**Uncharacterized J domain-containing protein C2E1P5.03 (SPAC2E1P5.03) in Schizosaccharomyces pombe**

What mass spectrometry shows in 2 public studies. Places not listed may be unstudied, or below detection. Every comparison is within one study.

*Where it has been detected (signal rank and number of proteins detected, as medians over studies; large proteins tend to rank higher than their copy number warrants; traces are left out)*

- cultured cells; #1500 of 3000 (2 studies, 1300 to 1700)

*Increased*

- thiamine (4 h, slp1 repression) vs 0 h — fission yeast p41-nmt1:slp1 cells grown in EMM — 1.8x (n=4)
- thiamine (5 h, slp1 repression) vs 0 h — fission yeast p41-nmt1:slp1 cells grown in EMM — 2.1x (n=4)
- thiamine (6 h, slp1 repression) vs 0 h — fission yeast p41-nmt1:slp1 cells grown in EMM — 2.1x (n=4)